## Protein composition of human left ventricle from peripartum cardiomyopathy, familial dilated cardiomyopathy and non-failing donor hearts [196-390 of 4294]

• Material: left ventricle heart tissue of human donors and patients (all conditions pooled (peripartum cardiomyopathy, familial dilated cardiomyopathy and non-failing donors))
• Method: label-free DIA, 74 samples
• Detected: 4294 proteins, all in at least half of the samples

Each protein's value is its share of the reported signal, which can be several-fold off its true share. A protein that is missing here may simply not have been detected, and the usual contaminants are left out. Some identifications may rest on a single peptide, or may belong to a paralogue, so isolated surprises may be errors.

S100A6 (Protein S100-A6): 670 ppm; NDUFB1 (NADH dehydrogenase [ubiquinone] 1 beta subcomplex subunit 1): 660 ppm; SRL (Sarcalumenin): 660 ppm; NDUFA13 (NADH dehydrogenase [ubiquinone] 1 alpha subcomplex subunit 13): 650 ppm; ENO3 (Beta-enolase): 630 ppm; CDH13 (Cadherin-13): 620 ppm; CYP2U1 (Cytochrome P450 2U1): 620 ppm, detected in 44 of 74; BGN (Biglycan): 620 ppm; NDUFA5 (NADH dehydrogenase [ubiquinone] 1 alpha subcomplex subunit 5): 620 ppm; NDUFB9 (NADH dehydrogenase [ubiquinone] 1 beta subcomplex subunit 9): 620 ppm; FABP5 (Fatty acid-binding protein 5): 610 ppm; UQCRC2 (Cytochrome b-c1 complex subunit 2, mitochondrial): 610 ppm.
ADPRHL1 (Inactive ADP-ribosyltransferase ARH2): 600 ppm; ALDH2 (Aldehyde dehydrogenase, mitochondrial): 600 ppm; VCL (Vinculin): 600 ppm; HSPA1A/HSPA1B (Heat shock 70 kDa protein 1A): 600 ppm; NDUFB4 (NADH dehydrogenase [ubiquinone] 1 beta subcomplex subunit 4): 590 ppm; H1-4/H1-3/H1-2 (Histone H1.4): 590 ppm; NDUFS1 (NADH-ubiquinone oxidoreductase 75 kDa subunit, mitochondrial): 590 ppm; FTH1 (Ferritin heavy chain): 580 ppm; NDUFA9 (NADH dehydrogenase [ubiquinone] 1 alpha subcomplex subunit 9, mitochondrial): 560 ppm; ATP5IF1 (ATPase inhibitor, mitochondrial): 560 ppm; AIFM1 (Apoptosis-inducing factor 1, mitochondrial): 550 ppm; UQCRQ (Cytochrome b-c1 complex subunit 8): 550 ppm.
NDUFB8 (NADH dehydrogenase [ubiquinone] 1 beta subcomplex subunit 8, mitochondrial): 550 ppm; MYL6 (Myosin light polypeptide 6): 540 ppm; OGDH (2-oxoglutarate dehydrogenase complex component E1): 540 ppm; YWHAZ (14-3-3 protein zeta/delta): 530 ppm; AK3 (GTP:AMP phosphotransferase AK3, mitochondrial): 530 ppm; PFKM (ATP-dependent 6-phosphofructokinase, muscle type): 520 ppm; TNNC2 (Troponin C, skeletal muscle): 520 ppm; CRIP2 (Cysteine-rich protein 2): 520 ppm; COX7A2 (Cytochrome c oxidase subunit 7A2, mitochondrial): 520 ppm; ACSL1 (Long-chain-fatty-acid--CoA ligase 1): 520 ppm; NEBL (Nebulette): 520 ppm; ATP5PB (ATP synthase peripheral stalk subunit b, mitochondrial): 520 ppm.
PRELP (Prolargin): 510 ppm; MYOM1 (Myomesin-1): 510 ppm; CAV1 (Caveolin-1): 500 ppm; ATP2A2 (Sarcoplasmic/endoplasmic reticulum calcium ATPase 2): 500 ppm; ACOT2/ACOT1 (Acyl-coenzyme A thioesterase 2, mitochondrial): 500 ppm; PRDX1/PRDX4 (Peroxiredoxin-1): 490 ppm; H3-7 (Histone H3-7): 490 ppm; CRYM (Ketimine reductase mu-crystallin): 490 ppm; PMPCB/UQCRC1 (Mitochondrial-processing peptidase subunit beta): 480 ppm; ORM2 (Alpha-1-acid glycoprotein 2): 480 ppm; DLAT (Dihydrolipoyllysine-residue acetyltransferase component of pyruvate dehydrogenase complex, mitochondrial): 480 ppm; COL6A2 (Collagen alpha-2(VI) chain): 480 ppm.
FLNB/FLNA/FLNC (Filamin-B): 480 ppm; MT-ATP8 (ATP synthase F(0) complex subunit 8): 470 ppm; NIPSNAP2 (Protein NipSnap homolog 2): 470 ppm; NDUFA12 (NADH dehydrogenase [ubiquinone] 1 alpha subcomplex subunit 12): 470 ppm; ERFL (ETS domain-containing transcription factor ERF-like): 470 ppm, detected in 73 of 74; TTN (Titin): 470 ppm; ANXA5 (Annexin A5): 460 ppm; ATP5MJ (ATP synthase F(0) complex subunit j, mitochondrial): 460 ppm; IGHA1 (Immunoglobulin heavy constant alpha 1): 460 ppm; ECI1 (Enoyl-CoA delta isomerase 1, mitochondrial): 460 ppm; HSP90AB1 (Heat shock protein HSP 90-beta): 450 ppm; CISD1 (CDGSH iron-sulfur domain-containing protein 1): 440 ppm.
P0DOX7 (Immunoglobulin kappa light chain): 440 ppm; TGM2 (Protein-glutamine gamma-glutamyltransferase 2): 440 ppm; HSPB2 (Heat shock protein beta-2): 440 ppm; PLN (Phospholamban): 440 ppm; MT-ATP6 (ATP synthase F(0) complex subunit a): 440 ppm; TTR (Transthyretin): 430 ppm; MGST3 (Glutathione S-transferase 3, mitochondrial): 430 ppm; NDUFB7 (NADH dehydrogenase [ubiquinone] 1 beta subcomplex subunit 7): 430 ppm; GSTP1 (Glutathione S-transferase P): 430 ppm; CALM1/CALM2/CALM3 (Calmodulin-1): 430 ppm; CD59 (CD59 glycoprotein): 420 ppm; DDT (D-dopachrome decarboxylase): 420 ppm.
PHB1 (Prohibitin 1): 420 ppm; TAGLN (Transgelin): 410 ppm; SERPINA3 (Alpha-1-antichymotrypsin): 410 ppm; COQ9 (Ubiquinone biosynthesis protein COQ9, mitochondrial): 410 ppm; SDHA (Succinate dehydrogenase [ubiquinone] flavoprotein subunit, mitochondrial): 400 ppm; IDH3A (Isocitrate dehydrogenase [NAD] subunit alpha, mitochondrial): 400 ppm; NDUFB6 (NADH dehydrogenase [ubiquinone] 1 beta subcomplex subunit 6): 400 ppm; COL1A2 (Collagen alpha-2(I) chain): 400 ppm; NDUFS6 (NADH dehydrogenase [ubiquinone] iron-sulfur protein 6, mitochondrial): 390 ppm; ATP5MK (ATP synthase F(0) complex subunit k, mitochondrial): 390 ppm; CA1 (Carbonic anhydrase 1): 380 ppm; PPIF (Peptidyl-prolyl cis-trans isomerase F, mitochondrial): 370 ppm.
TIMM13 (Mitochondrial import inner membrane translocase subunit Tim13): 370 ppm; CFL2 (Cofilin-2): 370 ppm; PYGL/PYGB/PYGM (Glycogen phosphorylase, liver form): 370 ppm; SUCLG2 (Succinate--CoA ligase [GDP-forming] subunit beta, mitochondrial): 370 ppm; TUBAL3/TUBA4A/TUBA1C/… (Tubulin alpha chain-like 3): 370 ppm; NDUFV3 (NADH dehydrogenase [ubiquinone] flavoprotein 3, mitochondrial): 370 ppm; ANXA6 (Annexin A6): 360 ppm; CAVIN1 (Caveolae-associated protein 1): 360 ppm; SYNPO2L (Synaptopodin 2-like protein): 360 ppm; ALDOC (Fructose-bisphosphate aldolase C): 360 ppm; PDLIM3 (PDZ and LIM domain protein 3): 360 ppm; COX6A2 (Cytochrome c oxidase subunit 6A2, mitochondrial): 360 ppm.
UQCR10 (Cytochrome b-c1 complex subunit 9): 360 ppm; HSDL2 (Hydroxysteroid dehydrogenase-like protein 2): 350 ppm; CANX (Calnexin): 340 ppm; ECHS1 (Enoyl-CoA hydratase, mitochondrial): 340 ppm; RPLP2 (Large ribosomal subunit protein P2): 340 ppm; COX8A (Cytochrome c oxidase subunit 8A, mitochondrial): 340 ppm; YWHAE (14-3-3 protein epsilon): 340 ppm; ATP2A1/ATP2A2 (Sarcoplasmic/endoplasmic reticulum calcium ATPase 1): 340 ppm; CAV3/CAV1 (Caveolin-3): 340 ppm; PYGB (Glycogen phosphorylase, brain form): 340 ppm; LMNA (Prelamin-A/C): 340 ppm; NDUFV1 (NADH dehydrogenase [ubiquinone] flavoprotein 1, mitochondrial): 340 ppm.
ACTBL2 (Beta-actin-like protein 2): 340 ppm; COL6A1 (Collagen alpha-1(VI) chain): 340 ppm; SLMAP (Sarcolemmal membrane-associated protein): 330 ppm; VDAC3 (Non-selective voltage-gated ion channel VDAC3): 330 ppm; IMMT (MICOS complex subunit MIC60): 330 ppm; HIBADH (3-hydroxyisobutyrate dehydrogenase, mitochondrial): 330 ppm; ATP1B1 (Sodium/potassium-transporting ATPase subunit beta-1): 330 ppm; CALR (Calreticulin): 330 ppm; MYL12B/MYL12A (Myosin regulatory light chain 12B): 330 ppm; TUBB4B (Tubulin beta-4B chain): 330 ppm; MYOM2 (Myomesin-2): 320 ppm; ANXA2 (Annexin A2): 320 ppm.
SERPINB6 (Serpin B6): 320 ppm; FGG (Fibrinogen gamma chain): 320 ppm; OGN (Mimecan): 320 ppm; UGP2 (UTP--glucose-1-phosphate uridylyltransferase): 310 ppm; NDUFB2 (NADH dehydrogenase [ubiquinone] 1 beta subcomplex subunit 2, mitochondrial): 310 ppm; TMOD1 (Tropomodulin-1): 310 ppm; VTN (Vitronectin): 310 ppm; ASAH1 (Acid ceramidase): 310 ppm; GLRX (Glutaredoxin-1): 300 ppm; ITGB1 (Integrin beta-1): 300 ppm; ALDH6A1 (Methylmalonate-semialdehyde/malonate-semialdehyde dehydrogenase [acylating], mitochondrial): 300 ppm; ALDH1A1/ALDH2 (Aldehyde dehydrogenase 1A1): 300 ppm.
TAGLN2 (Transgelin-2): 300 ppm; FAM162A (Protein FAM162A): 300 ppm; ARL6IP5 (PRA1 family protein 3): 300 ppm; SELENBP1 (Methanethiol oxidase): 300 ppm; NDUFS5 (NADH dehydrogenase [ubiquinone] iron-sulfur protein 5): 300 ppm; AKR1A1 (Aldo-keto reductase family 1 member A1): 300 ppm; BSG (Basigin): 300 ppm; CTNNB1 (Catenin beta-1): 290 ppm; KGD4 (Alpha-ketoglutarate dehydrogenase component 4): 290 ppm; H3C1/H3-3A/H3-4/… (Histone H3.1): 290 ppm; COL6A3 (Collagen alpha-3(VI) chain): 290 ppm; SUCLA2 (Succinate--CoA ligase [ADP-forming] subunit beta, mitochondrial): 290 ppm.
GYG1 (Glycogenin-1): 290 ppm; PDIA3 (Protein disulfide-isomerase A3): 290 ppm; NDUFA10 (NADH dehydrogenase [ubiquinone] 1 alpha subcomplex subunit 10, mitochondrial): 290 ppm; PGM1 (Phosphoglucomutase-1): 290 ppm; PHB2 (Prohibitin-2): 290 ppm; CTSB (Cathepsin B): 290 ppm; MAOB (Amine oxidase [flavin-containing] B): 280 ppm; RNH1 (Ribonuclease inhibitor): 280 ppm; S100A4 (Protein S100-A4): 280 ppm; BDH1 (D-beta-hydroxybutyrate dehydrogenase, mitochondrial): 280 ppm; LGALS3 (Galectin-3): 280 ppm; GSN (Gelsolin): 280 ppm.
APOA2 (Apolipoprotein A-II): 280 ppm; NDUFS2 (NADH dehydrogenase [ubiquinone] iron-sulfur protein 2, mitochondrial): 270 ppm; AK4 (Adenylate kinase 4, mitochondrial): 270 ppm; HSPB8 (Heat shock protein beta-8): 270 ppm; ETFDH (Electron transfer flavoprotein-ubiquinone oxidoreductase, mitochondrial): 270 ppm; HNRNPA2B1 (Heterogeneous nuclear ribonucleoproteins A2/B1): 270 ppm; RPLP1 (Large ribosomal subunit protein P1): 270 ppm; EIF5A (Eukaryotic translation initiation factor 5A-1): 260 ppm; CAVIN2 (Caveolae-associated protein 2): 260 ppm; EEF1A1/EEF1A1P5 (Elongation factor 1-alpha 1): 260 ppm; FGB (Fibrinogen beta chain): 260 ppm; FGA (Fibrinogen alpha chain): 260 ppm.
PGM5 (Phosphoglucomutase-like protein 5): 250 ppm; MAP4 (Microtubule-associated protein 4): 250 ppm; MYH9 (Myosin-9): 250 ppm; HK1/HK2/HK3 (Hexokinase-1): 250 ppm; PDHX (Pyruvate dehydrogenase protein X component, mitochondrial): 250 ppm; NDUFS7 (NADH dehydrogenase [ubiquinone] iron-sulfur protein 7, mitochondrial): 240 ppm; P4HB (Protein disulfide-isomerase): 240 ppm; C3 (Complement C3): 240 ppm; HINT1 (Adenosine 5'-monophosphoramidase HINT1): 240 ppm; PCMT1 (Protein-L-isoaspartate(D-aspartate) O-methyltransferase): 240 ppm; COL1A1 (Collagen alpha-1(I) chain): 240 ppm; PKP2 (Plakophilin-2): 240 ppm.
CHCHD3 (MICOS complex subunit MIC19): 240 ppm; AHSG (Alpha-2-HS-glycoprotein): 240 ppm; PPP2R1A (Serine/threonine-protein phosphatase 2A 65 kDa regulatory subunit A alpha isoform): 240 ppm; UBE2N (Ubiquitin-conjugating enzyme E2 N): 230 ppm; GLUD1 (Glutamate dehydrogenase 1, mitochondrial): 230 ppm; UBE2L3 (Ubiquitin-conjugating enzyme E2 L3): 230 ppm; SERPINC1 (Antithrombin-III): 230 ppm; ATP1A1/ATP1A3/ATP1A2/… (Sodium/potassium-transporting ATPase subunit alpha-1): 230 ppm; VCP (Transitional endoplasmic reticulum ATPase): 230 ppm; PYGM (Glycogen phosphorylase, muscle form): 230 ppm; ACOT1 (Acyl-coenzyme A thioesterase 1): 230 ppm; MPC2 (Mitochondrial pyruvate carrier 2): 230 ppm.
MYL9 (Myosin regulatory light polypeptide 9): 220 ppm; MACROD1 (ADP-ribose glycohydrolase MACROD1): 220 ppm; FLNA (Filamin-A): 220 ppm.